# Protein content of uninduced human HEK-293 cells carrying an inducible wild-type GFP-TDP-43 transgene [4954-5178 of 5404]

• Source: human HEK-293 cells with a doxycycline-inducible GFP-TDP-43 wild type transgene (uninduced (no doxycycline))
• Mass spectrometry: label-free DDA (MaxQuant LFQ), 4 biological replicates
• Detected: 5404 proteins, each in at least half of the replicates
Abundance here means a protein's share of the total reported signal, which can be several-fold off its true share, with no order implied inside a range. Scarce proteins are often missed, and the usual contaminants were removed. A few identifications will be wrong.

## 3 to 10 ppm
gene	accession	protein name
ABRAXAS1	Q6UWZ7	BRCA1-A complex subunit Abraxas 1
ACP6	Q9NPH0	Lysophosphatidic acid phosphatase type 6
AGGF1	Q8N302	Angiogenic factor with G patch and FHA domains 1
AGPAT1	Q99943	1-acyl-sn-glycerol-3-phosphate acyltransferase alpha
ALG2	Q9H553	Alpha-1,3/1,6-mannosyltransferase ALG2
ALKBH8	Q96BT7	tRNA (carboxymethyluridine(34)-5-O)-methyltransferase ALKBH8
AMD1	P17707	S-adenosylmethionine decarboxylase proenzyme
ANAPC10	Q9UM13	Anaphase-promoting complex subunit 10
ANKRD46	Q86W74	Ankyrin repeat domain-containing protein 46
AP4E1	Q9UPM8	AP-4 complex subunit epsilon-1
APPL2	Q8NEU8	DCC-interacting protein 13-beta
ARHGAP11A	Q6P4F7	Rho GTPase-activating protein 11A
ARHGAP21	Q5T5U3	Rho GTPase-activating protein 21
ARID3A	Q99856	AT-rich interactive domain-containing protein 3A
ARK2N	Q96B23	Protein ARK2N
ARSA	P15289	Arylsulfatase A
ASMTL	O95671	Probable bifunctional dTTP/UTP pyrophosphatase/methyltransferase protein
ATAT1	Q5SQI0	Alpha-tubulin N-acetyltransferase 1
ATL1	Q8WXF7	Atlastin-1
Blasticidin_resistance	Blasticidin_resistance	
C1orf21	Q9H246	Uncharacterized protein C1orf21
CDK17	Q00537	Cyclin-dependent kinase 17
CDS1	Q92903	Phosphatidate cytidylyltransferase 1
CDYL	Q9Y232	Chromodomain Y-like protein
CENPQ	Q7L2Z9	Centromere protein Q
CEP76	Q8TAP6	Centrosomal protein of 76 kDa
CNNM4	Q6P4Q7	Metal transporter CNNM4
CTDP1	Q9Y5B0	RNA polymerase II subunit A C-terminal domain phosphatase
CTSV	O60911	Cathepsin L2
CUL7	Q14999	Cullin-7
CWC25	Q9NXE8	Pre-mRNA-splicing factor CWC25 homolog
CYTH1	Q15438	Cytohesin-1
DAGLB	Q8NCG7	Diacylglycerol lipase-beta
DCAF11	Q8TEB1	DDB1- and CUL4-associated factor 11
DERPC	P0CG12	Decreased expression in renal and prostate cancer protein
DHRS1	Q96LJ7	Dehydrogenase/reductase SDR family member 1
DMAC1	Q96GE9	Distal membrane-arm assembly complex protein 1
DNA2	P51530	DNA replication ATP-dependent helicase/nuclease DNA2
DOCK1	Q14185	Dedicator of cytokinesis protein 1
DPH6	Q7L8W6	Diphthine--ammonia ligase
EFCAB14	O75071	EF-hand calcium-binding domain-containing protein 14
EFR3B	Q9Y2G0	Protein EFR3 homolog B
EPN2	O95208	Epsin-2
EXTL2	Q9UBQ6	Exostosin-like 2
FAM83D	Q9H4H8	Protein FAM83D
FBXO21	O94952	F-box only protein 21
FBXO30	Q8TB52	F-box only protein 30
FEM1B	Q9UK73	Protein fem-1 homolog B
FLCN	Q8NFG4	Folliculin
FOXO3B	A0A2Z4LIS9	Forkhead box protein O3B
FUCA2	Q9BTY2	Plasma alpha-L-fucosidase
GALNT1	Q10472	Polypeptide N-acetylgalactosaminyltransferase 1
GDAP1	Q8TB36	Ganglioside-induced differentiation-associated protein 1
GDAP2	Q9NXN4	Ganglioside-induced differentiation-associated protein 2
GFER	P55789	FAD-linked sulfhydryl oxidase ALR
GGNBP2	Q9H3C7	Gametogenetin-binding protein 2
GID4	Q8IVV7	Glucose-induced degradation protein 4 homolog
GLB1L2	Q8IW92	Beta-galactosidase-1-like protein 2
GLI3	P10071	Transcriptional activator GLI3
GPBP1	Q86WP2	Vasculin
GSTCD	Q8NEC7	Glutathione S-transferase C-terminal domain-containing protein
GTF2E1	P29083	General transcription factor IIE subunit 1
GTPBP6	O43824	Putative GTP-binding protein 6
HSD17B11	Q8NBQ5	Estradiol 17-beta-dehydrogenase 11
ICE1	Q9Y2F5	Little elongation complex subunit 1
IFT88	Q13099	Intraflagellar transport protein 88 homolog
ING1	Q9UK53	Inhibitor of growth protein 1
INPP5A	Q14642	Inositol polyphosphate-5-phosphatase A
IP6K1	Q92551	Inositol hexakisphosphate kinase 1
ISCA2	Q86U28	Iron-sulfur cluster assembly 2 homolog, mitochondrial
KAT6A	Q92794	Histone acetyltransferase KAT6A
KCTD9	Q7L273	BTB/POZ domain-containing protein KCTD9
L3HYPDH	Q96EM0	Trans-3-hydroxy-L-proline dehydratase
LARP1B	Q659C4	La-related protein 1B
LEF1	Q9UJU2	Lymphoid enhancer-binding factor 1
LIN9	Q5TKA1	Protein lin-9 homolog
LNPEP	Q9UIQ6	Leucyl-cystinyl aminopeptidase
LYSMD1	Q96S90	LysM and putative peptidoglycan-binding domain-containing protein 1
MACO1	Q8N5G2	Macoilin
MAGED1	Q9Y5V3	Melanoma-associated antigen D1
MCM10	Q7L590	Protein MCM10 homolog
MCRS1	Q96EZ8	Microspherule protein 1
MFF	Q9GZY8	Mitochondrial fission factor
MFGE8	Q08431	Lactadherin
MFN1	Q8IWA4	Mitofusin-1
MKNK1	Q9BUB5	MAP kinase-interacting serine/threonine-protein kinase 1
MMS22L	Q6ZRQ5	Protein MMS22-like
MTX3	Q5HYI7	Metaxin-3
MYO5B	Q9ULV0	Unconventional myosin-Vb
MYSM1	Q5VVJ2	Deubiquitinase MYSM1
NAA30	Q147X3	N-alpha-acetyltransferase 30
NDEL1	Q9GZM8	Nuclear distribution protein nudE-like 1
NEDD4	P46934	E3 ubiquitin-protein ligase NEDD4
NEURL4	Q96JN8	Neuralized-like protein 4
NGLY1	Q96IV0	Peptide-N(4)-(N-acetyl-beta-glucosaminyl)asparagine amidase
NOPCHAP1	Q8N5I9	NOP protein chaperone 1
NSMCE4A	Q9NXX6	Non-structural maintenance of chromosomes element 4 homolog A
OAS3	Q9Y6K5	2'-5'-oligoadenylate synthase 3
OSBPL6	Q9BZF3	Oxysterol-binding protein-related protein 6
P3H3	Q8IVL6	Prolyl 3-hydroxylase 3
PCCB	P05166	Propionyl-CoA carboxylase beta chain, mitochondrial
PCGF1	Q9BSM1	Polycomb group RING finger protein 1
PCIF1	Q9H4Z3	mRNA (2'-O-methyladenosine-N(6)-)-methyltransferase
PDF	Q9HBH1	Peptide deformylase, mitochondrial
PECR	Q9BY49	Peroxisomal trans-2-enoyl-CoA reductase
PHF2	O75151	Lysine-specific demethylase PHF2
PIGG	Q5H8A4	GPI ethanolamine phosphate transferase 2, catalytic subunit
PKIB	Q9C010	cAMP-dependent protein kinase inhibitor beta
PNPLA2	Q96AD5	Patatin-like phospholipase domain-containing protein 2
POGLUT1	Q8NBL1	Protein O-glucosyltransferase 1
POLG2	Q9UHN1	DNA polymerase subunit gamma-2
POMGNT1	Q8WZA1	Protein O-linked-mannose beta-1,2-N-acetylglucosaminyltransferase 1
PRKAR2B	P31323	cAMP-dependent protein kinase type II-beta regulatory subunit
PRMT9	Q6P2P2	Protein arginine N-methyltransferase 9
PROSER2	Q86WR7	Proline and serine-rich protein 2
PSMG3	Q9BT73	Proteasome assembly chaperone 3
PTPRK	Q15262	Receptor-type tyrosine-protein phosphatase kappa
PUSL1	Q8N0Z8	tRNA pseudouridine synthase-like 1
QPCTL	Q9NXS2	Glutaminyl-peptide cyclotransferase-like protein
RAB38	P57729	Ras-related protein Rab-38
RABGEF1	Q9UJ41	Rab5 GDP/GTP exchange factor
RBM38/RBM24	Q9H0Z9	RNA-binding protein 38
RFXAP	O00287	Regulatory factor X-associated protein
RIPK2	O43353	Receptor-interacting serine/threonine-protein kinase 2
RMC1	Q96DM3	Regulator of MON1-CCZ1 complex
RPGR	Q92834	X-linked retinitis pigmentosa GTPase regulator
RRAS2	P62070	Ras-related protein R-Ras2
SDC4	P31431	Syndecan-4
SELENON	Q9NZV5	Selenoprotein N
SELENOS	Q9BQE4	Selenoprotein S
SFT2D3	Q587I9	Vesicle transport protein SFT2C
SH3GL3	Q99963	Endophilin-A3
SLC44A1	Q8WWI5	Choline transporter-like protein 1
SMARCAL1	Q9NZC9	SWI/SNF-related matrix-associated actin-dependent regulator of chromatin subfamily A-like protein 1
SMCR8	Q8TEV9	Guanine nucleotide exchange protein SMCR8
SNAPC1	Q16533	snRNA-activating protein complex subunit 1
SNIP1	Q8TAD8	Smad nuclear-interacting protein 1
SP3	Q02447	Transcription factor Sp3
SS18L2	Q9UHA2	SS18-like protein 2
STK38	Q15208	Serine/threonine-protein kinase 38
SURF1	Q15526	Surfeit locus protein 1
SYP	P08247	Synaptophysin
SZRD1	Q7Z422	SUZ RNA-binding domain-containing
TANGO6	Q9C0B7	Transport and Golgi organization protein 6 homolog
TAP2	Q03519	Antigen peptide transporter 2
TATDN3	Q17R31	Deoxyribonuclease TATDN3
TBC1D22A	Q8WUA7	TBC1 domain family member 22A
TEX2	Q8IWB9	Testis-expressed protein 2
TFB1M	Q8WVM0	Dimethyladenosine transferase 1, mitochondrial
TFPT	P0C1Z6	TCF3 fusion partner
TLX1	P31314	T-cell leukemia homeobox protein 1
TMEM201	Q5SNT2	Transmembrane protein 201
TMEM259	Q4ZIN3	Membralin
TRAM1	Q15629	Translocating chain-associated membrane protein 1
TTI2	Q6NXR4	TELO2-interacting protein 2
TUBGCP6	Q96RT7	Gamma-tubulin complex component 6
TUFT1	Q9NNX1	Tuftelin
UBE2J2	Q8N2K1	Ubiquitin-conjugating enzyme E2 J2
UBP1	Q9NZI7	Upstream-binding protein 1
UBXN8	O00124	UBX domain-containing protein 8
UGGT2	Q9NYU1	UDP-glucose:glycoprotein glucosyltransferase 2
URGCP	Q8TCY9	Up-regulator of cell proliferation
VASP	P50552	Vasodilator-stimulated phosphoprotein
VPS37A	Q8NEZ2	Vacuolar protein sorting-associated protein 37A
WDR45	Q9Y484	WD repeat domain phosphoinositide-interacting protein 4
WDR91	A4D1P6	WD repeat-containing protein 91
WLS	Q5T9L3	Protein wntless homolog
WNK2	Q9Y3S1	Serine/threonine-protein kinase WNK2
YAE1	Q9NRH1	Protein YAE1 homolog
YY1AP1/GON4L	Q9H869	YY1-associated protein 1
ZBTB2	Q8N680	Zinc finger and BTB domain-containing protein 2
ZKSCAN8	Q15776	Zinc finger protein with KRAB and SCAN domains 8
ZMYM1	Q5SVZ6	Zinc finger MYM-type protein 1
ZNF451	Q9Y4E5	E3 SUMO-protein ligase ZNF451
ZNRF2	Q8NHG8	E3 ubiquitin-protein ligase ZNRF2

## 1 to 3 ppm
gene	protein id	description
ARMCX3	Q9UH62	Armadillo repeat-containing X-linked protein 3
ASAP1	Q9ULH1	Arf-GAP with SH3 domain, ANK repeat and PH domain-containing protein 1
BAD	Q92934	Bcl2-associated agonist of cell death
BCAR1	P56945	Breast cancer anti-estrogen resistance protein 1
CABIN1	Q9Y6J0	Calcineurin-binding protein cabin-1
CCNA2	P20248	Cyclin-A2
CPEB4	Q17RY0	Cytoplasmic polyadenylation element-binding protein 4
DDB2	Q92466	DNA damage-binding protein 2
ELP6	Q0PNE2	Elongator complex protein 6
ERAP1	Q9NZ08	Endoplasmic reticulum aminopeptidase 1
FANCG	O15287	Fanconi anemia group G protein
FIRRM	Q9NSG2	FIGNL1-interacting regulator of recombination and mitosis
FKBP9/FKBP9P1	O95302	Peptidyl-prolyl cis-trans isomerase FKBP9
FUT11	Q495W5	GDP-fucose protein O-fucosyltransferase 4
GKAP1	Q5VSY0	G kinase-anchoring protein 1
GNPDA2	Q8TDQ7	Glucosamine-6-phosphate deaminase 2
GTPBP8	Q8N3Z3	GTP-binding protein 8
HECTD4	Q9Y4D8	Probable E3 ubiquitin-protein ligase HECTD4
HOXD13	P35453	Homeobox protein Hox-D13
INPP5B	P32019	Type II inositol 1,4,5-trisphosphate 5-phosphatase
KANSL3	Q9P2N6	KAT8 regulatory NSL complex subunit 3
KDM2B	Q8NHM5	Lysine-specific demethylase 2B
KLC3	Q6P597	Kinesin light chain 3
LZTR1	Q8N653	Leucine-zipper-like transcriptional regulator 1
MCUB	Q9NWR8	Calcium uniporter regulatory subunit MCUb, mitochondrial
MTUS1	Q9ULD2	Microtubule-associated tumor suppressor 1
NHSL3	Q9P206	NHS-like protein 3
OSBPL2	Q9H1P3	Oxysterol-binding protein-related protein 2
PAN2	Q504Q3	PAN2-PAN3 deadenylation complex catalytic subunit PAN2
PDPR	Q8NCN5	Pyruvate dehydrogenase phosphatase regulatory subunit, mitochondrial
PKMYT1	Q99640	Membrane-associated tyrosine- and threonine-specific cdc2-inhibitory kinase
PPP1R3D	O95685	Protein phosphatase 1 regulatory subunit 3D
RMND1	Q9NWS8	Required for meiotic nuclear division protein 1 homolog
RNF187	Q5TA31	E3 ubiquitin-protein ligase RNF187
RYBP	Q8N488	RING1 and YY1-binding protein
SINHCAF	Q9NP50	SIN3-HDAC complex-associated factor
SLC27A3	Q5K4L6	Long-chain fatty acid transport protein 3
SLC4A7	Q9Y6M7	Sodium bicarbonate cotransporter 3
SMG6	Q86US8	Telomerase-binding protein EST1A
SNX18	Q96RF0	Sorting nexin-18
TDRP	Q86YL5	Testis development-related protein
TMEM115	Q12893	Transmembrane protein 115
TNRC6C	Q9HCJ0	Trinucleotide repeat-containing gene 6C protein
TOR3A	Q9H497	Torsin-3A
TRAPPC5	Q8IUR0	Trafficking protein particle complex subunit 5
TUBGCP5	Q96RT8	Gamma-tubulin complex component 5
UBE2A	P49459	Ubiquitin-conjugating enzyme E2 A
USP32	Q8NFA0	Ubiquitin carboxyl-terminal hydrolase 32
ZBTB9	Q96C00	Zinc finger and BTB domain-containing protein 9
ZNF574	Q6ZN55	Zinc finger protein 574